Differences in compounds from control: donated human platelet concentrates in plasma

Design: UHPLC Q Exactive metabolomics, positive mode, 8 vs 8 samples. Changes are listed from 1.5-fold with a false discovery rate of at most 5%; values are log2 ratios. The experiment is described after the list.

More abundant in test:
metabolite	log2_fold_change	consistent_replicates
Glutathione	+2.2	8/8
gamma-Glutamylglutamine	+2.2	8/8
5-Hydroxyisouric acid	+1.7	8/8
Glutamine	+1.3	8/8
IMP	+1.3	8/8
Cystine	+1.1	8/8
5-Oxoproline	+0.6	8/8

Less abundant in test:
metabolite	log2_fold_change	consistent_replicates
Cytidine	-3.5	8/8
Indoxyl	-1.5	8/8
5,6-Dihydrouracil	-1.4	8/8
Xanthine	-0.9	7/8
Choline	-0.9	8/8
Arginine	-0.7	8/8
Sphingosine	-0.7	8/8
Glutamic acid	-0.6	8/8

The comparison: 4 °C without agitation vs 22 °C with agitation, day 7 of storage. Pooled human buffy-coat platelet concentrates were split, and matched units were stored for seven days at 4 °C without agitation or at 22 °C with agitation. Whole-concentrate extracts were compared by liquid chromatography–mass spectrometry in positive ion mode. Glutathione, made from glutamate, cysteine and glycine, protects cells against oxidative stress.

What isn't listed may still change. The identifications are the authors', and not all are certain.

Glutathione, gamma-glutamylglutamine, glutamine, cystine and 5-oxoproline are higher in the cold, all linked to the gamma-glutamyl cycle. Cytidine is about eleven-fold lower in the cold, and indoxyl, xanthine and 5,6-dihydrouracil are also lower.